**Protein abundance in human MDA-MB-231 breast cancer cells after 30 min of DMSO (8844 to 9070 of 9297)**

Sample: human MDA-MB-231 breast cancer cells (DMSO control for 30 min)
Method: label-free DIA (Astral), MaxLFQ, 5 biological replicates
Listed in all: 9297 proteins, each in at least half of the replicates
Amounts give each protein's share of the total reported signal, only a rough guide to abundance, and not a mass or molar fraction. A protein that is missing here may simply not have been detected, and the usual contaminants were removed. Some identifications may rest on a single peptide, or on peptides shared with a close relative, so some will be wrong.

AK5 – Adenylate kinase isoenzyme 5 [Q9Y6K8]	0.41 ppm
DTX3 – Probable E3 ubiquitin-protein ligase DTX3 [Q8N9I9]	0.41 ppm, detected in 3 of 5
USP12 – Ubiquitin carboxyl-terminal hydrolase 12 [O75317]	0.41 ppm
GBP7 – Guanylate-binding protein 7 [Q8N8V2]	0.41 ppm
CEP295 – Centrosomal protein of 295 kDa [Q9C0D2]	0.41 ppm
ZBTB45 – Zinc finger and BTB domain-containing protein 45 [Q96K62]	0.41 ppm
PLEKHN1 – Pleckstrin homology domain-containing family N member 1 [Q494U1]	0.41 ppm
CMC4 – Cx9C motif-containing protein 4 [P56277]	0.41 ppm, detected in 3 of 5
TRMT2B – tRNA (uracil-5-)-methyltransferase homolog B [Q96GJ1]	0.4 ppm, detected in 4 of 5
UBE3D – E3 ubiquitin-protein ligase E3D [Q7Z6J8]	0.4 ppm
ZBED6 – Zinc finger BED domain-containing protein 6 [P86452]	0.4 ppm, detected in 3 of 5
CHST10 – Carbohydrate sulfotransferase 10 [O43529]	0.4 ppm
ZBTB48 – Zinc finger and BTB domain-containing protein 48 [P10074]	0.4 ppm, detected in 3 of 5
MTRF1 – Peptide chain release factor 1, mitochondrial [O75570]	0.4 ppm, detected in 3 of 5
KCNQ5 – Potassium voltage-gated channel subfamily KQT member 5 [Q9NR82]	0.4 ppm
FUT4 – Alpha-(1,3)-fucosyltransferase 4 [P22083]	0.4 ppm, detected in 3 of 5
TNFRSF11B – Tumor necrosis factor receptor superfamily member 11B [O00300]	0.4 ppm, detected in 3 of 5
FRS2 – Fibroblast growth factor receptor substrate 2 [Q8WU20]	0.4 ppm
G2E3 – G2/M phase-specific E3 ubiquitin-protein ligase [Q7L622]	0.4 ppm
FOXC1 – Forkhead box protein C1 [Q12948]	0.39 ppm
REXO1 – RNA exonuclease 1 homolog [Q8N1G1]	0.39 ppm
HDAC10 – Polyamine deacetylase HDAC10 [Q969S8]	0.39 ppm, detected in 4 of 5
NEIL3 – Endonuclease 8-like 3 [Q8TAT5]	0.39 ppm
SMIM10L1 – Small integral membrane protein 10-like protein 1 [P0DMW3]	0.39 ppm, detected in 4 of 5
SAA2 – Serum amyloid A-2 protein [P0DJI9]	0.39 ppm, detected in 4 of 5
KIAA0232 – Uncharacterized protein KIAA0232 [Q92628]	0.38 ppm
FAM117A – Protein FAM117A [Q9C073]	0.38 ppm, detected in 4 of 5
ZNF239 – Zinc finger protein 239 [Q16600]	0.38 ppm, detected in 4 of 5
ELOVL6 – Very long chain fatty acid elongase 6 [Q9H5J4]	0.38 ppm
TBC1D16 – TBC1 domain family member 16 [Q8TBP0]	0.37 ppm, detected in 4 of 5
FLVCR2 – Choline/ethanolamine transporter FLVCR2 [Q9UPI3]	0.37 ppm, detected in 3 of 5
FAM171A2 – Protein FAM171A2 [A8MVW0]	0.37 ppm
MAP6D1 – MAP6 domain-containing protein 1 [Q9H9H5]	0.37 ppm, detected in 3 of 5
SLC25A23 – Mitochondrial adenyl nucleotide antiporter SLC25A23 [Q9BV35]	0.37 ppm
COL5A2 – Collagen alpha-2(V) chain [P05997]	0.37 ppm, detected in 4 of 5
CPNE7 – Copine-7 [Q9UBL6]	0.37 ppm, detected in 3 of 5
NEK3 – Serine/threonine-protein kinase Nek3 [P51956]	0.37 ppm, detected in 4 of 5
TRAF3IP2 – E3 ubiquitin ligase TRAF3IP2 [O43734]	0.37 ppm
MEGF8 – Multiple epidermal growth factor-like domains protein 8 [Q7Z7M0]	0.37 ppm
GAS2L3 – GAS2-like protein 3 [Q86XJ1]	0.36 ppm
ZC3H3 – Zinc finger CCCH domain-containing protein 3 [Q8IXZ2]	0.36 ppm
RCAN3 – Calcipressin-3 [Q9UKA8]	0.36 ppm, detected in 3 of 5
COL4A1 – Collagen alpha-1(IV) chain [P02462]	0.36 ppm
FAM13B – Protein FAM13B [Q9NYF5]	0.36 ppm, detected in 4 of 5
ZFAT – Zinc finger protein ZFAT [Q9P243]	0.36 ppm
IQCE – IQ domain-containing protein E [Q6IPM2]	0.36 ppm
LMO4 – LIM domain transcription factor LMO4 [P61968]	0.36 ppm, detected in 4 of 5
PPP1R3F – Protein phosphatase 1 regulatory subunit 3F [Q6ZSY5]	0.36 ppm
FYN – Tyrosine-protein kinase Fyn [P06241]	0.35 ppm
JPH2 – Junctophilin-2 [Q9BR39]	0.35 ppm, detected in 4 of 5
LRRC45 – Leucine-rich repeat-containing protein 45 [Q96CN5]	0.35 ppm
RIC1 – Guanine nucleotide exchange factor subunit RIC1 [Q4ADV7]	0.35 ppm
ERCC6L2 – DNA excision repair protein ERCC-6-like 2 [Q5T890]	0.35 ppm
SLC22A4 – Solute carrier family 22 member 4 [Q9H015]	0.34 ppm
C1orf159 – Uncharacterized protein C1orf159 [Q96HA4]	0.34 ppm
KRCC1 – Lysine-rich coiled-coil protein 1 [Q9NPI7]	0.34 ppm, detected in 3 of 5
KLHL12 – Kelch-like protein 12 [Q53G59]	0.34 ppm
ZC3H10 – Zinc finger CCCH domain-containing protein 10 [Q96K80]	0.34 ppm, detected in 4 of 5
MT1A – Metallothionein-1A [P04731]	0.34 ppm
RARA – Retinoic acid receptor alpha [P10276]	0.34 ppm, detected in 3 of 5
CHPT1 – Cholinephosphotransferase 1 [Q8WUD6]	0.34 ppm
PEX7 – Peroxisomal targeting signal 2 receptor [O00628]	0.34 ppm, detected in 3 of 5
C1orf53 – Uncharacterized protein C1orf53 [Q5VUE5]	0.34 ppm, detected in 3 of 5
MCC – Colorectal mutant cancer protein [P23508]	0.34 ppm, detected in 4 of 5
CLCN2 – Chloride channel protein 2 [P51788]	0.33 ppm
ARHGEF39 – Rho guanine nucleotide exchange factor 39 [Q8N4T4]	0.33 ppm, detected in 4 of 5
ANAPC15 – Anaphase-promoting complex subunit 15 [P60006]	0.33 ppm, detected in 4 of 5
TMEM101 – Transmembrane protein 101 [Q96IK0]	0.33 ppm, detected in 4 of 5
ZNF653 – Zinc finger protein 653 [Q96CK0]	0.33 ppm, detected in 4 of 5
SP6 – Transcription factor Sp6 [Q3SY56]	0.33 ppm, detected in 3 of 5
DHX58 – ATP-dependent RNA helicase DHX58 [Q96C10]	0.33 ppm
RNPEPL1 – Aminopeptidase RNPEPL1 [Q9HAU8]	0.33 ppm, detected in 4 of 5
TENT2 – Poly(A) RNA polymerase GLD2 [Q6PIY7]	0.33 ppm, detected in 4 of 5
VSIR – V-type immunoglobulin domain-containing suppressor of T-cell activation [Q9H7M9]	0.32 ppm
E2F7 – Transcription factor E2F7 [Q96AV8]	0.32 ppm, detected in 4 of 5
NPHP4 – Nephrocystin-4 [O75161]	0.32 ppm, detected in 4 of 5
PPP1R12B – Protein phosphatase 1 regulatory subunit 12B [O60237]	0.32 ppm, detected in 4 of 5
CILK1 – Serine/threonine-protein kinase ICK [Q9UPZ9]	0.32 ppm
ATAD2B – ATPase family AAA domain-containing protein 2B [Q9ULI0]	0.32 ppm
SPIN3 – Spindlin-3 [Q5JUX0]	0.32 ppm, detected in 3 of 5
MYNN – Myoneurin [Q9NPC7]	0.32 ppm, detected in 4 of 5
CFP – Properdin [P27918]	0.32 ppm
MEF2C – Myocyte-specific enhancer factor 2C [Q06413]	0.32 ppm, detected in 4 of 5
AASDH – Beta-alanine-activating enzyme [Q4L235]	0.32 ppm
MTMR10 – Myotubularin-related protein 10 [Q9NXD2]	0.32 ppm
MSANTD4 – Myb/SANT-like DNA-binding domain-containing protein 4 [Q8NCY6]	0.31 ppm
PNMA8A – Paraneoplastic antigen-like protein 8A [Q86V59]	0.31 ppm, detected in 3 of 5
ZNF721 – Zinc finger protein 721 [Q8TF20]	0.31 ppm, detected in 3 of 5
ADAM22 – Disintegrin and metalloproteinase domain-containing protein 22 [Q9P0K1]	0.31 ppm
TMEM18 – Transmembrane protein 18 [Q96B42]	0.31 ppm, detected in 3 of 5
SNTG1 – Gamma-1-syntrophin [Q9NSN8]	0.31 ppm, detected in 3 of 5
CEP85L – Centrosomal protein of 85 kDa-like [Q5SZL2]	0.31 ppm, detected in 3 of 5
LIPG – Endothelial lipase [Q9Y5X9]	0.31 ppm, detected in 3 of 5
ZBTB49 – Zinc finger and BTB domain-containing protein 49 [Q6ZSB9]	0.3 ppm, detected in 3 of 5
HINFP – Histone H4 transcription factor [Q9BQA5]	0.3 ppm
CELSR2 – Cadherin EGF LAG seven-pass G-type receptor 2 [Q9HCU4]	0.3 ppm
KLF4 – Krueppel-like factor 4 [O43474]	0.3 ppm
SOX12 – Transcription factor SOX-12 [O15370]	0.3 ppm
CDK10 – Cyclin-dependent kinase 10 [Q15131]	0.3 ppm, detected in 3 of 5
ZNF587 – Zinc finger protein 587 [Q96SQ5]	0.3 ppm
SIX5 – Homeobox protein SIX5 [Q8N196]	0.3 ppm
RAD51D – DNA repair protein RAD51 homolog 4 [O75771]	0.3 ppm
PRR14 – Proline-rich protein 14 [Q9BWN1]	0.3 ppm
SIAH2 – E3 ubiquitin-protein ligase SIAH2 [O43255]	0.3 ppm, detected in 4 of 5
SKIL – Ski-like protein [P12757]	0.3 ppm
UBOX5 – RING finger protein 37 [O94941]	0.3 ppm
ZNF625 – Zinc finger protein 625 [Q96I27]	0.3 ppm, detected in 4 of 5
PPP1R15B – Protein phosphatase 1 regulatory subunit 15B [Q5SWA1]	0.29 ppm
ZNF697 – Zinc finger protein 697 [Q5TEC3]	0.29 ppm
ODF2L – Protein BCAP [Q9ULJ1]	0.29 ppm
BCL6 – B-cell lymphoma 6 protein [P41182]	0.29 ppm
OAS1 – 2'-5'-oligoadenylate synthase 1 [P00973]	0.29 ppm
LYRM1 – LYR motif-containing protein 1 [O43325]	0.29 ppm
KIF7 – Kinesin-like protein KIF7 [Q2M1P5]	0.29 ppm, detected in 3 of 5
IPPK – Inositol-pentakisphosphate 2-kinase [Q9H8X2]	0.29 ppm, detected in 3 of 5
GMCL1 – Germ cell-less protein-like 1 [Q96IK5]	0.29 ppm
AKNA – Microtubule organization protein AKNA [Q7Z591]	0.28 ppm, detected in 4 of 5
STARD5 – StAR-related lipid transfer protein 5 [Q9NSY2]	0.28 ppm, detected in 4 of 5
CTSV – Cathepsin L2 [O60911]	0.28 ppm, detected in 4 of 5
PRDM4 – PR domain zinc finger protein 4 [Q9UKN5]	0.28 ppm, detected in 3 of 5
FRMD4B – FERM domain-containing protein 4B [Q9Y2L6]	0.28 ppm
GEM – GTP-binding protein GEM [P55040]	0.28 ppm, detected in 3 of 5
RFFL – E3 ubiquitin-protein ligase rififylin [Q8WZ73]	0.28 ppm
USP27X – Ubiquitin carboxyl-terminal hydrolase 27 [A6NNY8]	0.28 ppm
ABHD13 – Protein ABHD13 [Q7L211]	0.28 ppm, detected in 4 of 5
PLXNB1 – Plexin-B1 [O43157]	0.28 ppm
ADIPOR2 – Adiponectin receptor protein 2 [Q86V24]	0.28 ppm
PBX1 – Pre-B-cell leukemia transcription factor 1 [P40424]	0.28 ppm
ARSJ – Arylsulfatase J [Q5FYB0]	0.27 ppm, detected in 4 of 5
IFT43 – Intraflagellar transport protein 43 homolog [Q96FT9]	0.27 ppm, detected in 4 of 5
METTL25 – Probable methyltransferase-like protein 25 [Q8N6Q8]	0.27 ppm
SDHAF1 – Succinate dehydrogenase assembly factor 1, mitochondrial [A6NFY7]	0.27 ppm
SCARA3 – Scavenger receptor class A member 3 [Q6AZY7]	0.27 ppm, detected in 4 of 5
ZNF436 – Zinc finger protein 436 [Q9C0F3]	0.27 ppm, detected in 3 of 5
JAZF1 – Juxtaposed with another zinc finger protein 1 [Q86VZ6]	0.27 ppm, detected in 3 of 5
SLC35A1 – CMP-sialic acid transporter [P78382]	0.27 ppm, detected in 4 of 5
ZNF160 – Zinc finger protein 160 [Q9HCG1]	0.27 ppm, detected in 3 of 5
PI15 – Peptidase inhibitor 15 [O43692]	0.27 ppm
AQP5 – Aquaporin-5 [P55064]	0.27 ppm, detected in 3 of 5
DPYS – Dihydropyrimidinase [Q14117]	0.27 ppm
HPS1 – BLOC-3 complex member HPS1 [Q92902]	0.26 ppm, detected in 4 of 5
PRADC1 – Protease-associated domain-containing protein 1 [Q9BSG0]	0.26 ppm, detected in 4 of 5
SPRING1 – SREBP regulating gene protein [Q9H741]	0.26 ppm
SLC25A38 – Mitochondrial glycine transporter [Q96DW6]	0.26 ppm
GLI3 – Transcriptional activator GLI3 [P10071]	0.26 ppm, detected in 4 of 5
GNG2 – Guanine nucleotide-binding protein G(I)/G(S)/G(O) subunit gamma-2 [P59768]	0.26 ppm, detected in 4 of 5
METTL21A – Protein N-lysine methyltransferase METTL21A [Q8WXB1]	0.26 ppm, detected in 3 of 5
LDLRAD3 – Low-density lipoprotein receptor class A domain-containing protein 3 [Q86YD5]	0.26 ppm, detected in 3 of 5
CCDC106 – Coiled-coil domain-containing protein 106 [Q9BWC9]	0.26 ppm, detected in 3 of 5
TNK2 – Activated CDC42 kinase 1 [Q07912]	0.26 ppm
TICAM2 – TIR domain-containing adapter molecule 2 [Q86XR7]	0.26 ppm, detected in 4 of 5
KICS2 – KICSTOR subunit 2 [Q96MD2]	0.26 ppm, detected in 3 of 5
PPP1R3G – Protein phosphatase 1 regulatory subunit 3G [B7ZBB8]	0.26 ppm, detected in 4 of 5
BCL2L11 – Bcl-2-like protein 11 [O43521]	0.26 ppm
CDH13 – Cadherin-13 [P55290]	0.26 ppm
UBE2E3 – Ubiquitin-conjugating enzyme E2 E3 [Q969T4]	0.25 ppm
ZFPM1 – Zinc finger protein ZFPM1 [Q8IX07]	0.25 ppm
E2F1 – Transcription factor E2F1 [Q01094]	0.25 ppm
RGS14 – Regulator of G-protein signaling 14 [O43566]	0.25 ppm
ALDOB – Fructose-bisphosphate aldolase B [P05062]	0.25 ppm, detected in 3 of 5
B3GNT5 – Lactosylceramide 1,3-N-acetyl-beta-D-glucosaminyltransferase [Q9BYG0]	0.25 ppm, detected in 4 of 5
GALNT12 – Polypeptide N-acetylgalactosaminyltransferase 12 [Q8IXK2]	0.25 ppm, detected in 4 of 5
TUBD1 – Tubulin delta chain [Q9UJT1]	0.25 ppm, detected in 4 of 5
ZNF189 – Zinc finger protein 189 [O75820]	0.25 ppm
MFSD9 – Major facilitator superfamily domain-containing protein 9 [Q8NBP5]	0.25 ppm, detected in 4 of 5
KCTD2 – BTB/POZ domain-containing protein KCTD2 [Q14681]	0.25 ppm, detected in 3 of 5
JPH1 – Junctophilin-1 [Q9HDC5]	0.25 ppm, detected in 3 of 5
GLCCI1 – Glucocorticoid-induced transcript 1 protein [Q86VQ1]	0.25 ppm
KLHL21 – Kelch-like protein 21 [Q9UJP4]	0.25 ppm, detected in 4 of 5
RAET1G – UL-16 binding protein 5 [Q6H3X3]	0.25 ppm, detected in 3 of 5
ZBTB3 – Zinc finger and BTB domain-containing protein 3 [Q9H5J0]	0.24 ppm
ACAP3 – Arf-GAP with coiled-coil, ANK repeat and PH domain-containing protein 3 [Q96P50]	0.24 ppm, detected in 4 of 5
CRACDL – CRACD-like protein [Q6NV74]	0.24 ppm
MSANTD3 – Myb/SANT-like DNA-binding domain-containing protein 3 [Q96H12]	0.24 ppm, detected in 4 of 5
ZNF623 – Zinc finger protein 623 [O75123]	0.24 ppm, detected in 4 of 5
DNAAF9 – Dynein axonemal assembly factor 9 [Q5TEA3]	0.24 ppm
SGSM3 – Small G protein signaling modulator 3 [Q96HU1]	0.24 ppm, detected in 4 of 5
CARD16 – Caspase recruitment domain-containing protein 16 [Q5EG05]	0.24 ppm, detected in 3 of 5
TMEM106A – Transmembrane protein 106A [Q96A25]	0.24 ppm
GFOD2 – Glucose-fructose oxidoreductase domain-containing protein 2 [Q3B7J2]	0.24 ppm
CAPS – Calcyphosin [Q13938]	0.24 ppm, detected in 3 of 5
DEPDC1B – DEP domain-containing protein 1B [Q8WUY9]	0.24 ppm
ZNF445 – Zinc finger protein 445 [P59923]	0.24 ppm
PPRC1 – Peroxisome proliferator-activated receptor gamma coactivator-related protein 1 [Q5VV67]	0.23 ppm
CEP162 – Centrosomal protein of 162 kDa [Q5TB80]	0.23 ppm
RTKN2 – Rhotekin-2 [Q8IZC4]	0.23 ppm, detected in 4 of 5
C2 – Complement C2 [P06681]	0.23 ppm, detected in 4 of 5
CEP104 – Centrosomal protein of 104 kDa [O60308]	0.23 ppm, detected in 3 of 5
HSD17B2 – 17-beta-hydroxysteroid dehydrogenase type 2 [P37059]	0.23 ppm
TMEM14DP/TMEM14B – Transmembrane protein 14DP [A8MWL7]	0.23 ppm, detected in 3 of 5
TIGD2 – Tigger transposable element-derived protein 2 [Q4W5G0]	0.23 ppm
TMEM54 – Transmembrane protein 54 [Q969K7]	0.23 ppm, detected in 3 of 5
SHPRH – E3 ubiquitin-protein ligase SHPRH [Q149N8]	0.23 ppm
KAT6B – Histone acetyltransferase KAT6B [Q8WYB5]	0.23 ppm, detected in 4 of 5
HKDC1 – Hexokinase HKDC1 [Q2TB90]	0.23 ppm, detected in 4 of 5
PIGM – GPI alpha-1,4-mannosyltransferase I, catalytic subunit [Q9H3S5]	0.22 ppm
CFLAR – CASP8 and FADD-like apoptosis regulator [O15519]	0.22 ppm, detected in 4 of 5
SLX4 – Structure-specific endonuclease subunit SLX4 [Q8IY92]	0.22 ppm
MDM1 – Nuclear protein MDM1 [Q8TC05]	0.22 ppm, detected in 4 of 5
CCDC80 – Coiled-coil domain-containing protein 80 [Q76M96]	0.22 ppm
DCLRE1C – Protein artemis [Q96SD1]	0.22 ppm, detected in 4 of 5
SPIN4 – Spindlin-4 [Q56A73]	0.22 ppm
FAM219B – Protein FAM219B [Q5XKK7]	0.22 ppm
LENG9 – Leukocyte receptor cluster member 9 [Q96B70]	0.21 ppm, detected in 4 of 5
SLC18B1 – MFS-type transporter SLC18B1 [Q6NT16]	0.21 ppm, detected in 4 of 5
DCLK2 – Serine/threonine-protein kinase DCLK2 [Q8N568]	0.21 ppm, detected in 4 of 5
JCAD – Junctional cadherin 5-associated protein [Q9P266]	0.21 ppm
ODC1 – Ornithine decarboxylase [P11926]	0.21 ppm, detected in 4 of 5
NPHP1 – Nephrocystin-1 [O15259]	0.21 ppm, detected in 4 of 5
ZNF654 – Zinc finger protein 654 [Q8IZM8]	0.21 ppm, detected in 4 of 5
GRIP1 – Glutamate receptor-interacting protein 1 [Q9Y3R0]	0.21 ppm
HES1 – Transcription factor HES-1 [Q14469]	0.21 ppm, detected in 3 of 5
PTGER4 – Prostaglandin E2 receptor EP4 subtype [P35408]	0.2 ppm, detected in 4 of 5
SCHIP1/IQCJ-SCHIP1 – Schwannomin-interacting protein 1 [P0DPB3]	0.2 ppm
SYDE2 – Rho GTPase-activating protein SYDE2 [Q5VT97]	0.2 ppm, detected in 4 of 5
TM4SF1 – Transmembrane 4 L6 family member 1 [P30408]	0.2 ppm, detected in 4 of 5
CLDN12 – Claudin-12 [P56749]	0.2 ppm, detected in 3 of 5
MRNIP – MRN complex-interacting protein [Q6NTE8]	0.2 ppm, detected in 4 of 5
RDH10 – Retinol dehydrogenase 10 [Q8IZV5]	0.2 ppm
FAM156A – Protein FAM156A/FAM156B [Q8NDB6]	0.2 ppm, detected in 4 of 5
HS3ST1 – Heparan sulfate glucosamine 3-O-sulfotransferase 1 [O14792]	0.2 ppm
SCAND3 – SCAN domain-containing protein 3 [Q6R2W3]	0.19 ppm, detected in 3 of 5
TET2 – Methylcytosine dioxygenase TET2 [Q6N021]	0.19 ppm
UNKL – Putative E3 ubiquitin-protein ligase UNKL [Q9H9P5]	0.19 ppm
PRDM11 – PR domain-containing protein 11 [Q9NQV5]	0.19 ppm
SNAPC5 – snRNA-activating protein complex subunit 5 [O75971]	0.19 ppm
ZNF236 – Zinc finger protein 236 [Q9UL36]	0.19 ppm, detected in 3 of 5